# irg-3 Infection Response protein, Caenorhabditis elegans [A0A0M7REP5]

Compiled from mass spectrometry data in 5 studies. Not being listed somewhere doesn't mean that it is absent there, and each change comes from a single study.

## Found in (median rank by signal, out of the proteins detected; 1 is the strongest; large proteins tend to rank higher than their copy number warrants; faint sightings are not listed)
whole body — #2900 of 4900 (2 studies, 2700 to 3100)

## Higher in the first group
adult day 5 vs adult day 1, in single whole adult Caenorhabditis elegans worms: 4.1-fold (n=11)
UV-B (60 mJ/cm2, 6 h) vs mock treatment, in whole L1 larvae of Caenorhabditis elegans (wild type N2): 2.3-fold (n=5)
UV-B (60 mJ/cm2, 6 h) vs mock treatment, in whole L1 larvae of Caenorhabditis elegans lin-52(n771) mutants: 2.1-fold (n=5)
day 5 vs day 1 of adulthood, wild type, in whole adult C. elegans worms: 5.7-fold (n=4)
day 15 vs day 1 of adulthood, wild type, in whole adult C. elegans worms: 2.3-fold (n=4)
daf-2(e1370) vs wild type, both at day 15 of adulthood, in whole adult C. elegans worms: 1.8-fold (n=4)

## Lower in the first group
adult day 10 vs adult day 5, in single whole adult Caenorhabditis elegans worms: 3.1-fold (n=10)
cisplatin (300 ug/ml, 6 h) vs untreated, in sek-1 mutants, in 1-day-old adult Caenorhabditis elegans sek-1 mutant worms: 1.7-fold (n=4)